# PAFAH1B1 (Platelet-activating factor acetylhydrolase IB subunit beta) in Homo sapiens (entries 1 to 288 of 1155)

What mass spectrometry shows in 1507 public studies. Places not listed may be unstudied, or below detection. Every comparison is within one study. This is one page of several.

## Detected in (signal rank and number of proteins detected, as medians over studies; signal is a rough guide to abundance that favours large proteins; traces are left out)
CHP-212 cells	no. 100 of 1900 (1 study)
urothelial cells	no. 240 of 7500 (1 study)
urothelial cells (Homo sapiens with BK polyomavirus)	no. 250 of 7500 (1 study)
hippocampal graft (Homo sapiens with Mus musculus)	no. 260 of 7600 (1 study)
midbrain organoids	no. 200 of 4400 (2 studies, 150 to 240)
Purkinje cells	no. 180 of 3400 (1 study)
limbal epithelial stem cells	no. 220 of 4100 (1 study)
iPSC-derived dopaminergic neurons	no. 320 of 8800 (1 study)
luminal progenitor cells	no. 280 of 5800 (1 study)
kidney tubular epithelial cells	no. 350 of 9200 (1 study)
cerebral cortex	no. 280 of 5500 (5 studies, 210 to 830)
iPSC-derived neural cells	no. 350 of 8300 (1 study)
induced neurons	no. 300 of 5900 (5 studies, 150 to 510)
AMO-1 cells	no. 290 of 5300 (1 study)
2-cell embryo	no. 320 of 6100 (1 study)
double-positive cells	no. 320 of 5800 (1 study)
neurons	no. 320 of 5800 (1 study)
germinal vesicle oocytes	no. 350 of 6000 (1 study)
cervical squamous cell carcinoma cells	no. 360 of 6300 (1 study)
neural stem cells	no. 420 of 8400 (2 studies, 290 to 550)
renal proximal tubular epithelial cells	no. 400 of 7500 (1 study)
renal proximal tubular epithelial cells (Homo sapiens with BK polyomavirus)	no. 420 of 7500 (1 study)
BT-549 cells	no. 380 of 5900 (4 studies, 220 to 770)
iPSC-derived neuronal cells	no. 440 of 7600 (1 study)
cortical organoids	no. 350 of 4800 (5 studies, 150 to 480)
iPSC-derived cortical neurons	no. 370 of 5500 (2 studies, 170 to 570)
cerebral organoids	no. 380 of 5400 (9 studies, middle half 280 to 480)
placenta barrier model	no. 430 of 7000 (1 study)
iPSC-derived neurons	no. 430 of 6800 (6 studies, 230 to 930)
cultured adipocytes	no. 400 of 6000 (1 study)
oocytes	no. 230 of 1900 (1 study)
cardiac endothelial cells	no. 490 of 8400 (1 study)
vertebra bone marrow	no. 410 of 5400 (1 study)
cortical neurons	no. 260 of 2200 (1 study)
telencephalic organoids	no. 430 of 5900 (1 study)
dorsolateral prefrontal cortex	no. 300 of 2800 (1 study)
HUVEC-CS cells	no. 450 of 5900 (1 study)
SW480 and SW620 cells	no. 360 of 3700 (1 study)
U251 cells	no. 440 of 5400 (3 studies, 350 to 480)
pluripotent stem cell-derived neurons	no. 380 of 4100 (1 study)
intestinal organoid monolayers (Homo sapiens with microbial community)	no. 480 of 6300 (1 study)
aortic endothelial cells	no. 470 of 6100 (2 studies, 330 to 620)
Hs 578T cells	no. 450 of 5600 (2 studies, 200 to 710)
lung endothelial cells	no. 560 of 8500 (1 study)
brain endothelial cells	no. 570 of 8500 (1 study)
GSC456 glioblastoma stem cells	no. 520 of 7000 (1 study)
HaCaT cells (Homo sapiens with Human alphaherpesvirus 1)	no. 470 of 5800 (1 study)
OV81.2 cells	no. 540 of 7200 (1 study)
frontal lobe	no. 350 of 3000 (1 study)
iPSC-derived midbrain dopaminergic neurons	no. 530 of 6800 (2 studies, 420 to 640)
blood outgrowth endothelial cells	no. 590 of 8300 (1 study)
liver endothelial cells	no. 600 of 8400 (1 study)
medulloblastoma	no. 580 of 7700 (2 studies, 490 to 670)
CD4+CCR6+ T cells	no. 470 of 5000 (1 study)
pelvis	no. 490 of 5400 (1 study)
blastocyst	no. 500 of 5800 (1 study)
iPSC-derived astrocytes (Homo sapiens with JC polyomavirus)	no. 580 of 7600 (1 study)
kidney endothelial cells	no. 610 of 8500 (1 study)
brain organoids (Homo sapiens with Oropouche virus)	no. 480 of 5200 (1 study)
olfactory bulb	no. 370 of 3000 (2 studies, 330 to 400)
red blood cells	no. 180 of 760 (5 studies, 140 to 310)
SEM cells	no. 610 of 8100 (1 study)
lentoid bodies	no. 630 of 8700 (1 study)
skull bone marrow	no. 450 of 4300 (1 study)
premotor cortex	no. 410 of 3700 (1 study)
NCI-H660 cells	no. 660 of 9500 (1 study)
memory T cells	no. 510 of 5500 (1 study)
Ewing sarcoma xenograft tumors (Homo sapiens with Mus musculus)	no. 520 of 5600 (1 study)
SiHa cells	no. 260 of 1400 (1 study)
BJ-5ta cells	no. 560 of 6400 (1 study)
neural progenitor cells	no. 530 of 5700 (5 studies, 310 to 1200)
skull	no. 460 of 4200 (2 studies, 430 to 490)
MDA-MB-231-LM2 cells	no. 530 of 5600 (1 study)
osteoblasts	no. 600 of 7100 (1 study)
MRC-5 cells (Homo sapiens with Simian adenovirus Y25 with Severe acute respiratory syndrome coronavirus 2)	no. 550 of 5900 (1 study)
endothelial cells	no. 470 of 4300 (1 study)
interventricular septum	no. 530 of 5400 (1 study)
dermal microvascular endothelial cells	no. 590 of 6700 (2 studies, 510 to 660)
AC16 cells	no. 580 of 6500 (2 studies, 510 to 660)
differentiated neurons	no. 410 of 3200 (1 study)
HFFF2 cells (Homo sapiens with Human betaherpesvirus 5)	no. 600 of 6800 (1 study)
LP-1 cells	no. 660 of 8100 (1 study)
peripheral blood mononuclear cells	no. 570 of 5900 (5 studies, 480 to 1100)
low-grade serous ovarian cancer cells	no. 430 of 3400 (1 study)
temporal cortex	no. 510 of 4800 (2 studies, 460 to 570)
lens	no. 220 of 880 (2 studies, 160 to 280)
pelvis bone marrow	no. 550 of 5500 (1 study)
HCCLM3 cells	no. 570 of 5800 (1 study)
LS180 cells	no. 780 of 11000 (1 study)
A549 cells (Homo sapiens with Influenza A virus)	no. 630 of 7100 (4 studies, 480 to 2200)
BLM cells	no. 670 of 7700 (1 study)
dental pulp stem cells	no. 500 of 4400 (1 study)
medulloblastoma tumor	no. 690 of 8300 (1 study)
neural stem cell spheroids	no. 390 of 2600 (1 study)
neuroepithelial stem cells	no. 440 of 3200 (1 study)
mesangial cells	no. 640 of 6800 (1 study)
1321N1 cells	no. 800 of 11000 (1 study)
brainstem	no. 490 of 4000 (1 study)
NCI-H1650 cells	no. 450 of 3300 (1 study)
trophectoderm-like cells	no. 720 of 8600 (1 study)
osteosarcoma cells	no. 660 of 7100 (1 study)
MNT-1 cells	no. 600 of 5800 (2 studies, 570 to 620)
gingival fibroblasts (Homo sapiens with Human alphaherpesvirus 1)	no. 570 of 5200 (1 study)
QBI-293 cells	no. 660 of 7000 (1 study)
A673 cells	no. 610 of 5900 (2 studies, 590 to 630)
HFFF-TERT fibroblasts (Homo sapiens with Human betaherpesvirus 5)	no. 660 of 7000 (2 studies, 360 to 960)
myoblasts (Homo sapiens with Zika virus)	no. 450 of 3300 (1 study)
iPSC-derived midbrain progenitor cells	no. 650 of 6700 (1 study)
choroid plexus organoids	no. 630 of 6300 (1 study)
HFFF2 cells	no. 650 of 6700 (1 study)
MFM223 and MDA-MB-231 cells	no. 660 of 6900 (1 study)
differentiated neural progenitor cells	no. 620 of 5900 (1 study)
articular chondrocytes	no. 690 of 7200 (1 study)
mature monocyte-derived dendritic cells (Homo sapiens with human herpesvirus 2)	no. 500 of 3800 (1 study)
LGG275 astrocytoma cells	no. 590 of 5300 (1 study)
anterior lens capsule	no. 600 of 5500 (1 study)
glioblastoma tumor	no. 460 of 3100 (1 study)
iPSC-derived retinal pigment epithelium	no. 710 of 7600 (1 study)
monocyte-derived mature dendritic cells (Homo sapiens with Human alphaherpesvirus 2)	no. 510 of 3900 (1 study)
UM-UC-3 cells	no. 530 of 4100 (2 studies, 450 to 600)
naive T cells	no. 600 of 5400 (1 study)
WM239A cells	no. 690 of 7200 (1 study)
HBEC3-KT cells	no. 560 of 4600 (1 study)
293T cells (Homo sapiens with Severe acute respiratory syndrome coronavirus 2)	no. 720 of 7600 (1 study)
SH-SY5Y cells	no. 690 of 7100 (16 studies, middle half 570 to 870)
cortical plate	no. 420 of 2600 (1 study)
CD34+ hematopoietic stem/progenitor cells	no. 690 of 7000 (1 study)
A375R cells	no. 620 of 5600 (1 study)
A-498 cells	no. 610 of 5300 (2 studies, 600 to 610)
A1847 cells	no. 560 of 4400 (1 study)
perirhinal cortex	no. 590 of 4900 (1 study)
vertebra	no. 640 of 5700 (1 study)
NB1 cells	no. 770 of 8300 (2 studies, 690 to 850)
KARPAS-45 cells	no. 490 of 3400 (1 study)
EBC-1 cells	no. 710 of 7100 (1 study)
KURAMOCHI cells	no. 610 of 5100 (1 study)
pancreatic β-like cell spheroids	no. 420 of 2400 (1 study)
H1299 cells	no. 730 of 7300 (3 studies, 640 to 800)
monocyte-derived mature dendritic cells	no. 540 of 3900 (1 study)
OKF6/TERT1 cells	no. 560 of 4100 (1 study)
esophagus	no. 500 of 3400 (5 studies, 400 to 2200)
organotypic epidermis	no. 710 of 6700 (1 study)
reticulocytes	no. 300 of 1200 (1 study)
tear fluid and conjunctival cells	no. 290 of 1100 (1 study)
tear fluid	no. 450 of 2700 (6 studies, 310 to 620)
brainstem organoids	no. 480 of 3000 (1 study)
hTERT RPE-1 cells	no. 740 of 7100 (3 studies, 510 to 740)
substantia nigra	no. 490 of 3200 (4 studies, 420 to 560)
RD cells (Homo sapiens with Enterovirus A71)	no. 450 of 2600 (1 study)
astrocytes	no. 560 of 4000 (3 studies, 430 to 880)
brain	no. 600 of 4700 (5 studies, 440 to 710)
endometrium	no. 550 of 4000 (1 study)
thyroid gland	no. 570 of 4100 (2 studies, 520 to 620)
liver sinusoidal endothelial cells	no. 740 of 6800 (1 study)
pancreatic duct-like organoids	no. 640 of 5200 (2 studies, 510 to 770)
blood serum	no. 320 of 1300 (1 study)
monocyte-derived mature dendritic cells (Homo sapiens with Human alphaherpesvirus 1)	no. 560 of 3900 (1 study)
HEK293 Flp-In cells	no. 820 of 8400 (1 study)
U1 cells (Homo sapiens with Human immunodeficiency virus 1)	no. 720 of 6400 (1 study)
EA.hy926 cells	no. 800 of 7900 (2 studies, 620 to 980)
giant cell tumor of bone cells	no. 760 of 7000 (1 study)
retinal pigment epithelium	no. 760 of 7100 (1 study)
skeletal muscle myotubes	no. 530 of 3400 (2 studies, 510 to 550)
skin-derived mast cells	no. 580 of 4100 (1 study)
NALM-6 cells	no. 820 of 8100 (1 study)
bladder cancer cell lines	no. 640 of 4900 (1 study)
frontal cortex	no. 540 of 3500 (6 studies, 320 to 930)
KCNR cells	no. 850 of 8700 (1 study)
cerebellum	no. 560 of 3700 (5 studies, 380 to 650)
alveolar type 2 epithelial cells	no. 470 of 2600 (1 study)
cultured cancer cells	no. 840 of 8300 (1 study)
bronchial epithelial cells (Homo sapiens with Severe acute respiratory syndrome-related coronavirus)	no. 680 of 5400 (1 study)
testis	no. 580 of 3900 (2 studies)
HPNE cells	no. 650 of 4900 (1 study)
lung microvascular endothelial cells	no. 630 of 4600 (1 study)
NCI-H1975 cells	no. 690 of 5500 (2 studies, 630 to 740)
ES-2 cells	no. 650 of 4800 (1 study)
MEL202 R625G-DEG cells	no. 830 of 7900 (1 study)
HFFF-TERT fibroblasts (Homo sapiens with Vaccinia virus)	no. 780 of 6900 (2 studies, 760 to 800)
TT cells	no. 840 of 8100 (1 study)
B cells	no. 620 of 4400 (2 studies, 590 to 650)
KM12 cells	no. 700 of 5500 (2 studies, 590 to 800)
SW480 cells	no. 760 of 6500 (9 studies, middle half 680 to 830)
melanoma	no. 810 of 7300 (3 studies, 52 to 840)
ECRF24 cells	no. 550 of 3300 (1 study)
A375 cells	no. 720 of 5800 (15 studies, middle half 670 to 870)
SK-N-BE(2) cells (Homo sapiens with Human alphaherpesvirus 3)	no. 710 of 5600 (1 study)
LOUCY cells	no. 580 of 3600 (1 study)
DAOY cells	no. 740 of 5900 (2 studies, 550 to 920)
tumor interstitial fluid	no. 360 of 1400 (2 studies, 260 to 450)
OPM-2 cells	no. 860 of 8100 (1 study)
synovial membrane	no. 800 of 7000 (1 study)
HFFF-TERT fibroblasts	no. 800 of 6900 (2 studies, 780 to 810)
thoracic aorta	no. 800 of 6800 (1 study)
white matter	no. 430 of 2000 (6 studies, 230 to 960)
VCaP cells	no. 770 of 6300 (2 studies, 740 to 800)
HMEC-1 cells	no. 560 of 3300 (1 study)
hESC-derived organoids	no. 820 of 7200 (1 study)
CA1 region of hippocampus	no. 710 of 5300 (1 study)
MRC-5 cells	no. 580 of 3500 (3 studies, 550 to 630)
A549 cells (Homo sapiens with Influenza B virus)	no. 720 of 5300 (1 study)
cardiac organoids	no. 710 of 5200 (2 studies, 500 to 920)
RCC4 cells	no. 780 of 6300 (1 study)
microglia	no. 840 of 7200 (1 study)
KM12L4a cells	no. 740 of 5600 (1 study)
stem cell-derived cardiomyocyte aggregates	no. 620 of 4000 (1 study)
H4 neuroglioma cells	no. 580 of 3500 (1 study)
bronchial epithelial cells (Homo sapiens with Severe acute respiratory syndrome coronavirus 2)	no. 720 of 5400 (1 study)
hippocampus	no. 640 of 4100 (4 studies, 230 to 680)
mature monocyte-derived dendritic cells	no. 610 of 3800 (1 study)
cholangiocytes	no. 860 of 7500 (1 study)
H441 cells	no. 870 of 7700 (2 studies, 770 to 980)
skin tumor	no. 800 of 6500 (1 study)
Caco-2 cells	no. 670 of 4500 (7 studies, 440 to 1300)
Mast97 cells	no. 930 of 8700 (1 study)
A549 cells (Homo sapiens with Simian adenovirus Y25 with Severe acute respiratory syndrome coronavirus 2)	no. 800 of 6400 (1 study)
fibroblasts (Homo sapiens with Murine respirovirus)	no. 850 of 7300 (1 study)
A549 cells	no. 780 of 6200 (32 studies, middle half 550 to 1000)
LX-2 cells	no. 850 of 7300 (2 studies, 640 to 1100)
parietal cortex	no. 610 of 3700 (1 study)
P12-ICHIKAWA cells	no. 580 of 3300 (1 study)
WI-38 cells	no. 500 of 2500 (1 study)
ovarian tumor	no. 860 of 7300 (3 studies, 430 to 980)
left ventricle	no. 710 of 5000 (5 studies, 540 to 980)
neuroblastoma cells	no. 520 of 2700 (2 studies, 330 to 710)
KM12C cells	no. 830 of 6800 (1 study)
patient-derived tumoroids	no. 820 of 6600 (1 study)
T cells	no. 620 of 3700 (7 studies, 330 to 1400)
induced pluripotent stem cells	no. 840 of 7000 (20 studies, middle half 680 to 1000)
LS1034 cells	no. 900 of 7900 (1 study)
pancreatic stellate cells	no. 520 of 2600 (2 studies, 470 to 560)
B-ALL cells	no. 430 of 1800 (1 study)
cancer-associated fibroblasts	no. 830 of 6700 (2 studies, 690 to 970)
ARPE-19 cells	no. 820 of 6600 (2 studies, 700 to 950)
SCC13 cells	no. 670 of 4400 (1 study)
meninges	no. 540 of 2800 (2 studies, 450 to 630)
NCI-H838 cells	no. 580 of 3100 (1 study)
keratinocytes	no. 660 of 4100 (6 studies, 500 to 970)
Ishikawa cells	no. 750 of 5400 (2 studies, 480 to 1000)
platelets	no. 580 of 3100 (7 studies, 330 to 940)
U-87 MG cells	no. 740 of 5200 (4 studies, 500 to 1300)
thrombus	no. 430 of 1800 (2 studies, 350 to 520)
CCRF-CEM cells	no. 620 of 3600 (1 study)
Hs68 cells	no. 350 of 1200 (1 study)
HPB-ALL cells	no. 590 of 3200 (1 study)
prefrontal cortex	no. 420 of 1600 (3 studies, 390 to 470)
embryoid bodies	no. 880 of 7200 (1 study)
SK-N-SH cells (Homo sapiens with Severe acute respiratory syndrome coronavirus 2)	no. 710 of 4600 (1 study)
iPSC-derived myoblasts	no. 790 of 5700 (1 study)
dermal fibroblasts	no. 760 of 5300 (10 studies, middle half 610 to 980)
IGROV1 cells	no. 750 of 5200 (1 study)
SW620 cells	no. 740 of 5000 (6 studies, 510 to 920)
HSB-2 cells	no. 600 of 3300 (1 study)
COR-L24 cells	no. 970 of 8500 (1 study)
MM.1S cells	no. 790 of 5600 (8 studies, middle half 560 to 1300)
HK-2 cells (Homo sapiens with Severe acute respiratory syndrome coronavirus 2)	no. 700 of 4300 (1 study)
BT-20 cells	no. 820 of 6000 (2 studies, 700 to 940)
NCI-H1568 cells	no. 900 of 7200 (1 study)
UPMD2 cells	no. 600 of 3200 (1 study)
colon cancer cells	no. 830 of 6100 (1 study)
liver spheroids	no. 820 of 5900 (1 study)
imBMEP-A cells	no. 630 of 3500 (1 study)
adipose tissue mast cells	no. 580 of 3000 (1 study)
fibroblasts	no. 810 of 5700 (6 studies, 520 to 1600)
PSN1 cells	no. 1000 of 8900 (1 study)
HGEK-16 gingival keratinocytes (Homo sapiens with Aggregatibacter aphrophilus)	no. 620 of 3300 (1 study)
HUVEC	no. 840 of 6000 (7 studies, 530 to 1000)
H1792 cells	no. 580 of 2900 (1 study)
A549 cells (Homo sapiens with Human adenovirus C serotype 5)	no. 810 of 5600 (1 study)
bone marrow mesenchymal stromal cells	no. 750 of 4800 (2 studies, 290 to 1200)
HGEK-16 gingival keratinocytes	no. 600 of 3100 (1 study)
low-grade serous ovarian carcinoma cell lines	no. 800 of 5500 (1 study)
PEER cells	no. 630 of 3400 (1 study)
medulla oblongata	no. 580 of 2900 (1 study)
MDA-MB-468 cells	no. 810 of 5600 (5 studies, 620 to 1100)
ventricular zone	no. 550 of 2600 (1 study)
intermediate monocytes	no. 700 of 4100 (1 study)
KM12SM cells	no. 890 of 6700 (1 study)
293T cells	no. 800 of 5400 (2 studies, 730 to 860)
AC16 cells (Homo sapiens with Severe acute respiratory syndrome coronavirus 2)	no. 720 of 4400 (1 study)
valve interstitial cells	no. 950 of 7600 (1 study)
VL-17A cells	no. 850 of 6100 (1 study)
WaGa cells (Homo sapiens with Merkel cell polyomavirus)	no. 700 of 4200 (1 study)
iPSC-derived cardioids	no. 740 of 4600 (1 study)
skin mast cells	no. 590 of 2900 (1 study)
Caco-2 cells (Homo sapiens with Severe acute respiratory syndrome coronavirus 2)	no. 780 of 5100 (4 studies, 470 to 1100)
MAST109 cells	no. 1000 of 8700 (1 study)
ACHN cells	no. 640 of 3400 (1 study)